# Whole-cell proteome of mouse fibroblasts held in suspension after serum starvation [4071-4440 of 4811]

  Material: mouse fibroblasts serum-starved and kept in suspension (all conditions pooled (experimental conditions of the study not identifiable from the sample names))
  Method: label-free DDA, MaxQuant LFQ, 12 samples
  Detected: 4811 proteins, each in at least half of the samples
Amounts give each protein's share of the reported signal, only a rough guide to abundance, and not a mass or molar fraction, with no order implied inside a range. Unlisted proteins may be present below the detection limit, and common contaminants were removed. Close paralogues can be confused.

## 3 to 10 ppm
UPF0690 protein C1orf52 homolog (2410004B18Rik) [Q9CWU4]; ATP-binding cassette sub-family B member 6 (Abcb6) [Q9DC29]; sn-1-specific diacylglycerol lipase ABHD11 (Abhd11) [Q8K4F5]; Phosphatidylserine lipase ABHD16A (Abhd16a) [Q9Z1Q2]; Monoacylglycerol lipase ABHD6 (Abhd6) [Q8R2Y0]; Abl interactor 2 (Abi2) [P62484]; Acyl-coenzyme A thioesterase 1 (Acot1) [O55137]; Peroxisomal acyl-coenzyme A oxidase 3 (Acox3) [Q9EPL9]; tRNA-specific adenosine deaminase 2 (Adat2) [Q6P6J0]; Actin filament-associated protein 1 (Afap1) [Q80YS6]; Actin filament-associated protein 1-like 2 (Afap1l2) [Q5DTU0]; Ferroptosis suppressor protein 1 (Aifm2) [Q8BUE4]; AKT-interacting protein (Aktip) [Q64362]; Fructose-bisphosphate aldolase C (Aldoc) [P05063]; AMP deaminase 3 (Ampd3) [O08739]; Ankyrin-2 (Ank2) [Q8C8R3]; Serine/threonine-protein phosphatase 6 regulatory ankyrin repeat subunit A (Ankrd28) [Q505D1]; AP-5 complex subunit zeta-1 (Ap5z1) [Q3U829].
Apoptotic protease-activating factor 1 (Apaf1) [O88879]; DCC-interacting protein 13-alpha (Appl1) [Q8K3H0]; DCC-interacting protein 13-beta (Appl2) [Q8K3G9]; Rho GTPase-activating protein 17 (Arhgap17) [Q3UIA2]; Rho guanine nucleotide exchange factor 11 (Arhgef11) [Q68FM7]; Rho guanine nucleotide exchange factor 17 (Arhgef17) [Q80U35]; Aryl hydrocarbon receptor nuclear translocator (Arnt) [P53762]; Activating transcription factor 7-interacting protein 1 (Atf7ip) [Q7TT18]; Atrophin-1 (Atn1) [O35126]; Plasma membrane calcium-transporting ATPase 4 (Atp2b4) [Q6Q477]; Renin receptor (Atp6ap2) [Q9CYN9]; V-type proton ATPase subunit F (Atp6v1f) [Q9D1K2]; Copper-transporting ATPase 1 (Atp7a) [Q64430]; ATP synthase mitochondrial F1 complex assembly factor 1 (Atpaf1) [Q811I0]; Serine/threonine-protein kinase ATR (Atr) [Q9JKK8]; Aurora kinase A (Aurka) [P97477]; BAG family molecular chaperone regulator 4 (Bag4) [Q8CI61]; HMG box transcription factor BBX (Bbx) [Q8VBW5].
B-cell lymphoma/leukemia 10 (Bcl10) [Q9Z0H7]; BEN domain-containing protein 3 (Bend3) [Q6PAL0]; UPF0696 protein C11orf68 homolog (Bles03) [Q8VD62]; Biogenesis of lysosome-related organelles complex 1 subunit 2 (Bloc1s2) [Q9CWG9]; BMP-2-inducible protein kinase (Bmp2k) [Q91Z96]; BRCA1-associated protein (Brap) [Q99MP8]; Mitotic checkpoint serine/threonine-protein kinase BUB1 beta (Bub1b) [Q9Z1S0]; 18S rRNA (guanine-N(7))-methyltransferase (Bud23) [Q9CY21]; Probable cysteine--tRNA ligase, mitochondrial (Cars2) [Q8BYM8]; Caskin-2 (Caskin2) [Q8VHK1]; Caspase-7 (Casp7) [P97864]; E3 ubiquitin-protein ligase CBL (Cbl) [P22682]; Coiled-coil domain-containing protein 43 (Ccdc43) [Q9CR29]; Mitochondrial potassium channel (Ccdc51) [Q3URS9]; Girdin (Ccdc88a) [Q5SNZ0]; Coiled-coil domain-containing protein 90B, mitochondrial (Ccdc90b) [Q8C3X2]; CCN family member 1 (Ccn1) [P18406]; Cyclin-C (Ccnc) [Q62447].
Copper chaperone for superoxide dismutase (Ccs) [Q9WU84]; Monocyte differentiation antigen CD14 (Cd14) [P10810]; CD151 antigen (Cd151) [O35566]; Cell division cycle protein 20 homolog (Cdc20) [Q9JJ66]; Serine/threonine-protein kinase MRCK alpha (Cdc42bpa) [Q3UU96]; Cdc42 effector protein 4 (Cdc42ep4) [Q9JM96]; Cyclin-dependent kinase 18 (Cdk18) [Q04899]; CDK5 regulatory subunit-associated protein 2 (Cdk5rap2) [Q8K389]; Threonylcarbamoyladenosine tRNA methylthiotransferase (Cdkal1) [Q91WE6]; Cyclin-dependent kinase 4 inhibitor B (Cdkn2b) [P55271]; DNA replication factor Cdt1 (Cdt1) [Q8R4E9]; CCAAT/enhancer-binding protein delta (Cebpd) [Q00322]; Ceramide transfer protein (Cert1) [Q9EQG9]; Cilia- and flagella-associated protein 20 (Cfap20) [Q8BTU1]; Cyclic GMP-AMP synthase (Cgas) [Q8C6L5]; Chromodomain helicase DNA binding protein 3 (Chd3) [E9Q614]; Choline/ethanolamine kinase (Chkb) [O55229]; Charged multivesicular body protein 7 (Chmp7) [Q8R1T1].
Cytoskeleton-associated protein 2-like (Ckap2l) [Q7TS74]; Dual specificity protein kinase CLK3 (Clk3) [O35492]; Polyribonucleotide 5'-hydroxyl-kinase Clp1 (Clp1) [Q99LI9]; CCR4-NOT transcription complex subunit 7 (Cnot7) [Q60809]; CCR4-NOT transcription complex subunit 8 (Cnot8) [Q9D8X5]; Conserved oligomeric Golgi complex subunit 7 (Cog7) [Q3UM29]; COMM domain-containing protein 7 (Commd7) [Q8BG94]; Catechol O-methyltransferase domain-containing protein 1 (Comtd1) [Q8BIG7]; Ubiquinone biosynthesis O-methyltransferase, mitochondrial (Coq3) [Q8BMS4]; NADPH-dependent 3-demethoxyubiquinone 3-hydroxylase, mitochondrial (Coq7) [P97478]; Cytochrome c oxidase assembly protein COX20, mitochondrial (Cox20) [Q9D7J4]; Cardiolipin synthase (CMP-forming) (Crls1) [Q80ZM8]; Alpha-catulin (Ctnnal1) [O88327]; Cathepsin Z (Ctsz) [Q9WUU7]; Protein CUSTOS (Custos) [Q3UY34]; Cysteine and histidine-rich protein 1 (Cyhr1) [Q9QXA1]; Cytochrome P450 1B1 (Cyp1b1) [Q64429]; Uncharacterized protein C6orf47 homolog (D17h6s53e) [Q9Z1R4].
Diacylglycerol lipase-beta (Daglb) [Q91WC9]; m7GpppN-mRNA hydrolase (Dcp2) [Q9CYC6]; Dynactin subunit 6 (Dctn6) [Q9WUB4]; dCTP pyrophosphatase 1 (Dctpp1) [Q9QY93]; Microprocessor complex subunit DGCR8 (Dgcr8) [Q9EQM6]; Probable ATP-dependent RNA helicase DHX35 (Dhx35) [A2ACQ1]; ATP-dependent RNA helicase DHX58 (Dhx58) [Q99J87]; Disks large-associated protein 5 (Dlgap5) [Q8K4R9]; DnaJ homolog subfamily C member 1 (Dnajc1) [Q61712]; Mitochondrial import inner membrane translocase subunit TIM14 (Dnajc19) [Q9CQV7]; Ribonuclease 3 (Drosha) [Q5HZJ0]; Nondiscriminating glutamyl-tRNA synthetase EARS2, mitochondrial (Ears2) [Q9CXJ1]; Protein ecdysoneless homolog (Ecd) [Q9CS74]; Ethylmalonyl-CoA decarboxylase (Echdc1) [Q9D9V3]; Extracellular matrix protein 1 (Ecm1) [Q61508]; Bis(5'-adenosyl)-triphosphatase enpp4 (Enpp4) [Q8BTJ4]; Band 4.1-like protein 5 (Epb41l5) [Q8BGS1]; Ephrin type-B receptor 4 (Ephb4) [P54761].
General transcription and DNA repair factor IIH helicase subunit XPD (Ercc2) [O08811]; Endoplasmic reticulum lectin 1 (Erlec1) [Q8VEH8]; Splicing factor ESS-2 homolog (Ess2) [O70279]; Exocyst complex component 3 (Exoc3) [Q6KAR6]; Exocyst complex component 5 (Exoc5) [Q3TPX4]; Exocyst complex component 7 (Exoc7) [O35250]; Exocyst complex component 8 (Exoc8) [Q6PGF7]; Junctional adhesion molecule A (F11r) [O88792]; Fatty-acid amide hydrolase 1 (Faah) [O08914]; Fanconi anemia group A protein homolog (Fanca) [Q9JL70]; FERM, ARHGEF and pleckstrin domain-containing protein 2 (Farp2) [Q91VS8]; Fibrillin-1 (Fbn1) [Q61554]; F-box only protein 28 (Fbxo28) [Q8BIG4]; F-box only protein 30 (Fbxo30) [Q8BJL1]; F-box/WD repeat-containing protein 11 (Fbxw11) [Q5SRY7]; IgG receptor FcRn large subunit p51 (Fcgrt) [Q61559]; FAD synthase (Flad1) [Q8R123]; Protein FMC1 homolog (Fmc1) [Q9CR13].
Fos-related antigen 1 (Fosl1) [P48755]; Gametogenetin-binding protein 2 (Ggnbp2) [Q5SV77]; GH3 domain-containing protein (Ghdc) [Q99J23]; Beta-galactosidase (Glb1) [P23780]; D-glucuronyl C5-epimerase (Glce) [Q9EPS3]; Glomulin (Glmn) [Q8BZM1]; Guanine nucleotide-binding protein subunit beta-4 (Gnb4) [P29387]; Golgin subfamily A member 4 (Golga4) [Q91VW5]; Golgin subfamily A member 7 (Golga7) [Q91W53]; GPI-anchor transamidase component GPAA1 (Gpaa1) [Q9WTK3]; G patch domain-containing protein 4 (Gpatch4) [Q3TFK5]; GPN-loop GTPase 1 (Gpn1) [Q8VCE2]; G-protein-signaling modulator 1 (Gpsm1) [Q6IR34]; GRAM domain-containing protein 4 (Gramd4) [Q8CB44]; General transcription factor 3C polypeptide 5 (Gtf3c5) [Q8R2T8]; GTP-binding protein 10 (Gtpbp10) [Q8K013]; Polyamine deacetylase HDAC10 (Hdac10) [Q6P3E7]; Histone deacetylase 3 (Hdac3) [O88895].
Histone deacetylase 8 (Hdac8) [Q8VH37]; 5'-deoxynucleotidase HDDC2 (Hddc2) [Q3SXD3]; Haloacid dehalogenase-like hydrolase domain-containing 5 (Hdhd5) [Q91WM2]; Protein HEG homolog 1 (Heg1) [E9Q7X6]; Homocysteine-responsive endoplasmic reticulum-resident ubiquitin-like domain member 1 protein (Herpud1) [Q9JJK5]; Protein Hikeshi (Hikeshi) [Q9DD02]; Holliday junction recognition protein (Hjurp) [Q6PG16]; Hyaluronan mediated motility receptor (Hmmr) [Q00547]; Protein Hook homolog 2 (Hook2) [Q7TMK6]; Heparanase (Hpse) [Q6YGZ1]; Heat shock 70 kDa protein 12B (Hspa12b) [Q9CZJ2]; Huntingtin (Htt) [P42859]; Isoamyl acetate-hydrolyzing esterase 1 homolog (Iah1) [Q9DB29]; Iron-sulfur cluster assembly factor IBA57, mitochondrial (Iba57) [Q8CAK1]; Intraflagellar transport protein 140 homolog (Ift140) [E9PY46]; Intraflagellar transport protein 22 homolog (Ift22) [Q9DAI2]; NF-kappa-B essential modulator (Ikbkg) [O88522]; Inositol monophosphatase 2 (Impa2) [Q91UZ5].
Immunity-related GTPase family M protein 2 (Irgm2) [A0A140LIF8]; Iron-sulfur cluster assembly 2 homolog, mitochondrial (Isca2) [Q9DCB8]; Inositol 1,4,5-trisphosphate-gated calcium channel ITPR1 (Itpr1) [P11881]; Protein jagunal homolog 1 (Jagn1) [Q5XKN4]; Probable JmjC domain-containing histone demethylation protein 2C (Jmjd1c) [Q69ZK6]; Katanin p80 WD40 repeat-containing subunit B1 (Katnb1) [Q8BG40]; BTB/POZ domain-containing protein KCTD5 (Kctd5) [Q8VC57]; KH homology domain-containing protein 4 (Khdc4) [Q3TCX3]; Kinesin light chain 4 (Klc4) [Q9DBS5]; Histone-lysine N-methyltransferase 2A (Kmt2a) [P55200]; Histone-lysine N-methyltransferase 2D (Kmt2d) [Q6PDK2]; Outer kinetochore KNL1 complex subunit KNL1 (Knl1) [Q66JQ7]; Protein KRI1 homolog (Kri1) [Q8VDQ9]; Kynurenine--oxoglutarate transaminase 3 (Kyat3) [Q71RI9]; L-2-hydroxyglutarate dehydrogenase, mitochondrial (L2hgdh) [Q91YP0]; La ribonucleoprotein 1B (Larp1b) [Q3TQS1]; Neutrophil gelatinase-associated lipocalin (Lcn2) [P11672]; Lipid droplet-associated hydrolase (Ldah) [Q8BVA5].
Legumain (Lgmn) [O89017]; LIM domain only 7 (Lmo7) [E9PYF4]; Lysophospholipid acyltransferase LPCAT4 (Lpcat4) [Q6NVG1]; Acyl-CoA:lysophosphatidylglycerol acyltransferase 1 (Lpgat1) [Q91YX5]; Volume-regulated anion channel subunit LRRC8E (Lrrc8e) [Q66JT1]; Melanoma-associated antigen D1 (Maged2) [Q9ER67]; Mitochondrial assembly of ribosomal large subunit protein 1 (Malsu1) [Q9CWV0]; Mitogen-activated protein kinase kinase kinase kinase 5 (Map4k5) [Q8BPM2]; Mitogen-activated protein kinase 9 (Mapk9) [Q9WTU6]; Myc-associated zinc finger protein (Maz) [P56671]; Methyl-CpG-binding domain protein 1 (Mbd1) [Q9Z2E2]; Mediator of RNA polymerase II transcription subunit 20 (Med20) [Q9R0X0]; Mediator of RNA polymerase II transcription subunit 21 (Med21) [Q9CQ39]; Mediator of RNA polymerase II transcription subunit 27 (Med27) [Q9DB40]; Mediator of RNA polymerase II transcription subunit 7 (Med7) [Q9CZB6]; Menin (Men1) [O88559]; Lactadherin (Mfge8) [P21956]; Ubiquitin carboxyl-terminal hydrolase MINDY-1 (Mindy1/Mindy2) [Q76LS9].
Target of rapamycin complex subunit LST8 (Mlst8) [Q9DCJ1]; Protein MMS22-like (Mms22l) [B1AUR6]; CDK-activating kinase assembly factor MAT1 (Mnat1) [P51949]; Max-binding protein MNT (Mnt) [O08789]; Multiple PDZ domain protein (Mpdz) [Q8VBX6]; Large ribosomal subunit protein mL48 (Mrpl48) [Q8JZS9]; Metal-response element-binding transcription factor 2 (Mtf2) [Q02395]; Matrix remodeling-associated protein 8 (Mxra8) [Q9DBV4]; Unconventional myosin-Ib (Myo1b) [P46735]; NGFI-A-binding protein 1 (Nab1) [Q61122]; Nuclear receptor coactivator 6 (Ncoa6) [Q9JL19]; Protein NDRG2 (Ndrg2) [Q9QYG0]; NADH dehydrogenase [ubiquinone] 1 alpha subcomplex assembly factor 3 (Ndufaf3) [Q9JKL4]; Nuclear factor related to kappa-B-binding protein (Nfrkb) [Q6PIJ4]; NHS-like protein 3 (Nhsl3) [A2A7S8]; Nucleolar protein 3 (Nol3) [Q9D1X0]; Probable aminopeptidase NPEPL1 (Npepl1) [Q6NSR8]; Glucocorticoid receptor (Nr3c1) [P06537].
Nuclear exosome regulator NRDE2 (Nrde2) [Q80XC6]; Nuclear respiratory factor 1 (Nrf1) [Q9WU00]; OCIA domain-containing protein 2 (Ociad2) [Q9D8W7]; Oncostatin-M-specific receptor subunit beta (Osmr) [O70458]; 3-oxoacyl-[acyl-carrier-protein] synthase, mitochondrial (Oxsm) [Q9D404]; Endoplasmic reticulum protein SC65 (P3h4) [Q8K2B0]; Phosphofurin acidic cluster sorting protein 1 (Pacs1) [Q8K212]; Poly [ADP-ribose] polymerase 2 (Parp2) [O88554]; PAS domain-containing serine/threonine-protein kinase (Pask) [Q8CEE6]; PAX-interacting protein 1 (Paxip1) [Q6NZQ4]; Pre-B-cell leukemia transcription factor 1 (Pbx1) [P41778]; Pre-mRNA cleavage complex 2 protein Pcf11 (Pcf11) [G3X9Z4]; Programmed cell death protein 2 (Pdcd2) [P46718]; Platelet-derived growth factor receptor alpha (Pdgfra) [P26618]; [Pyruvate dehydrogenase (acetyl-transferring)] kinase isozyme 1, mitochondrial (Pdk1) [Q8BFP9]; [Pyruvate dehydrogenase [acetyl-transferring]]-phosphatase 1, mitochondrial (Pdp1) [Q3UV70]; 3-phosphoinositide-dependent protein kinase 1 (Pdpk1) [Q9Z2A0]; Inactive tyrosine-protein kinase PEAK1 (Peak1) [Q69Z38].
Peroxisomal ATPase PEX6 (Pex6) [Q99LC9]; Profilin-2 (Pfn2) [Q9JJV2]; Piezo-type mechanosensitive ion channel component 1 (Piezo1) [E2JF22]; GPI-anchor transamidase component PIGT (Pigt) [Q8BXQ2]; Membrane-associated phosphatidylinositol transfer protein 1 (Pitpnm1) [O35954]; Inositol hexakisphosphate and diphosphoinositol-pentakisphosphate kinase 2 (Ppip5k2) [Q6ZQB6]; Serine/threonine-protein phosphatase 2A 56 kDa regulatory subunit epsilon isoform (Ppp2r5e) [Q61151]; Protein phosphatase PTC7 homolog (Pptc7) [Q6NVE9]; Serine/threonine-protein kinase D2 (Prkd2) [Q8BZ03]; PSME3-interacting protein (Psme3ip1) [Q91WE2]; N-acetyltaurine hydrolase (Pter) [Q60866]; Tyrosine-protein phosphatase non-receptor type 6 (Ptpn6) [P29351]; tRNA pseudouridine synthase-like 1 (Pusl1) [A2ADA5]; PX domain-containing protein kinase-like protein (Pxk) [Q8BX57]; Uncharacterized protein C1orf198 homolog (Q8C3W1); UPF0598 protein C8orf82 homolog (Q8VE95); Ras-related protein Rab-12 (Rab12) [P35283]; Ras-related protein Rab-22A (Rab22a) [P35285].
RAF proto-oncogene serine/threonine-protein kinase (Raf1) [Q99N57]; Retinoic acid-induced protein 1 (Rai1) [Q61818]; Ras-related protein Rap-2c (Rap2c) [Q8BU31]; Ras GTPase-activating protein 3 (Rasa3) [Q60790]; RNA-binding protein 33 (Rbm33) [Q9CXK9]; RNA-binding protein 38 (Rbm38/Rbm24) [Q62176]; RNA-binding protein with multiple splicing 2 (Rbpms2) [Q8VC52]; Retinol dehydrogenase 10 (Rdh10) [Q8VCH7]; ATP-dependent DNA helicase Q1 (Recql) [Q9Z129]; Receptor expression-enhancing protein 4 (Reep4) [Q8K072]; Receptor expression-enhancing protein 6 (Reep6) [Q9JM62]; Transcription factor RelB (Relb) [Q04863]; Arginine-glutamic acid dipeptide repeats protein (Rere) [Q80TZ9]; Regulator of G-protein signaling 10 (Rgs10) [Q9CQE5]; Rho-related GTP-binding protein RhoD (Rhod) [P97348]; Rapamycin-insensitive companion of mTOR (Rictor) [Q6QI06]; E3 ubiquitin-protein ligase RING1 (Ring1) [O35730]; Serine/threonine-protein kinase RIO2 (Riok2) [Q9CQS5].
Regulator of microtubule dynamics protein 2 (Rmdn2) [Q8BSE0]; E3 ubiquitin-protein ligase RNF181 (Rnf181) [Q9CY62]; RING finger protein 214 (Rnf214) [Q8BFU3]; Protein XRP2 (Rp2) [Q9EPK2]; RNA polymerase II-associated protein 1 (Rpap1) [Q80TE0]; Hydroxyacyl-thioester dehydratase type 2 (Rpp14) [J3QMX0]; Ribosomal protein S6 kinase alpha-4 (Rps6ka4) [Q9Z2B9]; Pseudouridylate synthase RPUSD4, mitochondrial (Rpusd4) [Q9CWX4]; Runt-related transcription factor 3 (Runx3) [Q64131]; Sterile alpha motif domain-containing protein 1 (Samd1) [D3YXK1]; Protein Smaug homolog 1 (Samd4a) [Q8CBY1]; Protein adenylyltransferase SelO, mitochondrial (Selenoo) [Q9DBC0]; SEC14 domain and spectrin repeat-containing protein 1 (Sestd1) [Q80UK0]; Histone-lysine N-methyltransferase SETD2 (Setd2) [E9Q5F9]; Delta-sarcoglycan (Sgcd) [P82347]; Shugoshin 1 (Sgo1) [Q9CXH7]; SH3 domain-containing protein 19 (Sh3d19) [Q91X43]; Signal-induced proliferation-associated 1-like protein 1 (Sipa1l1) [Q8C0T5].
NAD-dependent protein deacetylase sirtuin-1 (Sirt1) [Q923E4]; NAD-dependent protein lipoamidase sirtuin-4, mitochondrial (Sirt4) [Q8R216]; SLAIN motif-containing protein 2 (Slain2) [Q8CI08]; Histone RNA hairpin-binding protein (Slbp) [P97440]; Mitochondrial adenyl nucleotide antiporter SLC25A25 (Slc25a25/Slc25a23) [A2ASZ8]; Proton-coupled zinc antiporter SLC30A5 (Slc30a5) [Q8R4H9]; Solute carrier family 35 member E1 (Slc35e1) [Q8CD26]; Anion exchange protein 2 (Slc4a2) [P13808]; Mothers against decapentaplegic homolog 2 (Smad2/Smad9) [Q62432]; Stromal membrane-associated protein 1 (Smap1) [Q91VZ6]; Nonsense-mediated mRNA decay factor SMG7 (Smg7) [Q5RJH6]; Spermine synthase (Sms) [P97355]; Single-strand selective monofunctional uracil DNA glycosylase (Smug1) [Q6P5C5]; Alpha-1-syntrophin (Snta1) [Q61234]; Sorting nexin-15 (Snx15) [Q91WE1]; Sorting nexin-8 (Snx8) [Q8CFD4]; Kinetochore protein Spc25 (Spc25) [Q3UA16]; 28S rRNA (uridine-N(3))-methyltransferase (Spout1) [Q3UHX9].
SPRY domain-containing protein 4 (Spryd4) [Q91WK1]; Serine palmitoyltransferase 1 (Sptlc1) [O35704]; STAM-binding protein (Stambp) [Q9CQ26]; AMSH-like protease (Stambpl1) [Q76N33]; Serine/threonine-protein kinase 10 (Stk10) [O55098]; Syntaxin-17 (Stx17) [Q9D0I4]; Syntaxin-8 (Stx8) [O88983]; Sulfite oxidase, mitochondrial (Suox) [Q8R086]; Supervillin (Svil) [Q8K4L3]; Transforming acidic coiled-coil-containing protein 2 (Tacc2) [Q9JJG0]; Transcriptional adapter 1 (Tada1) [Q99LM9]; Transcription initiation factor TFIID subunit 2 (Taf2) [Q8C176]; Transcription initiation factor TFIID subunit 5 (Taf5) [Q8C092]; TAF6-like RNA polymerase II p300/CBP-associated factor-associated factor 65 kDa subunit 6L (Taf6l) [Q8R2K4]; Serine/threonine-protein kinase TAO3 (Taok3) [Q8BYC6]; tRNA (guanosine(18)-2'-O)-methyltransferase TARBP1 (Tarbp1) [E9Q368]; TBC1 domain family member 10A (Tbc1d10a) [P58802]; TBC1 domain family member 4 (Tbc1d4) [Q8BYJ6].
TBC1 domain family member 8B (Tbc1d8b) [A3KGB4]; TBC domain-containing protein kinase-like protein (Tbck) [Q8BM85]; Transcription factor E2-alpha (Tcf3) [P15806]; G/T mismatch-specific thymine DNA glycosylase (Tdg) [P56581]; Tyrosyl-DNA phosphodiesterase 1 (Tdp1) [Q8BJ37]; Tudor domain-containing protein 3 (Tdrd3) [Q91W18]; Transcriptional enhancer factor TEF-5 (Tead3) [P70210]; Transcription elongation factor, mitochondrial (Tefm) [Q5SSK3]; Trimethylguanosine synthase (Tgs1) [Q923W1]; Tight junction-associated protein 1 (Tjap1) [Q9DCD5]; Serine/threonine-protein kinase tousled-like 2 (Tlk2) [O55047]; Translation machinery-associated protein 16 (Tma16) [Q9CR02]; Transmembrane protein 115 (Tmem115) [Q9WUH1]; Transmembrane protein 245 (Tmem245) [B1AZA5]; Sigma intracellular receptor 2 (Tmem97) [Q8VD00]; TATA element modulatory factor (Tmf1) [B9EKI3]; Tumor necrosis factor alpha-induced protein 8 (Tnfaip8) [Q921Z5]; Trafficking protein particle complex subunit 13 (Trappc13) [Q3TIR1].
TP53-regulated inhibitor of apoptosis 1 (Triap1) [Q9D8Z2]; tRNA (guanine(37)-N(1))-methyltransferase (Trmt5) [Q9D0C4]; tRNA-splicing endonuclease subunit Sen54 (Tsen54) [Q8C2A2]; Tetratricopeptide repeat domain 13 (Ttc13) [A0A338P6N2]; Tetratricopeptide repeat protein 39B (Ttc39b) [Q8BYY4]; Dual specificity protein kinase TTK (Ttk) [P35761]; Tubulin beta-3 chain (Tubb3) [Q9ERD7]; Gamma-tubulin complex component 6 (Tubgcp6) [G5E8P0]; Terminal uridylyltransferase 7 (Tut7) [Q5BLK4]; Uveal autoantigen with coiled-coil domains and ankyrin repeats (Uaca) [Q8CGB3]; Ubiquitin-associated domain-containing protein 2 (Ubac2) [Q8R1K1]; E3 ubiquitin-protein ligase UBR1 (Ubr1) [O70481]; Protein unc-119 homolog A (Unc119) [Q9Z2R6]; RING finger protein unkempt homolog (Unk) [Q8BL48]; Ubiquitin carboxyl-terminal hydrolase 3 (Usp3) [Q91W36]; Villin-like protein (Vill) [Q91YD6]; Vacuolar protein sorting-associated protein 11 homolog (Vps11) [Q91W86]; Vacuolar protein sorting-associated protein 16 homolog (Vps16) [Q920Q4].
Vacuolar protein sorting-associated protein 18 homolog (Vps18) [Q8R307]; Vacuolar protein sorting-associated protein 37A (Vps37a) [Q8CHS8]; Tryptophan--tRNA ligase, mitochondrial (Wars2) [Q9CYK1]; WD repeat-containing protein 55 (Wdr55) [Q9CX97]; WAS/WASL-interacting protein family member 1 (Wipf1) [Q8K1I7]; YEATS domain-containing protein 4 (Yeats4) [Q9CR11]; AN1-type zinc finger protein 2B (Zfand2b) [Q91X58]; Zinc finger protein 266 (Zfp266) [E9Q2S7]; Zinc finger protein 281 (Znf281) [Q99LI5]; Zinc finger ZZ-type and EF-hand domain-containing protein 1 (Zzef1) [Q5SSH7].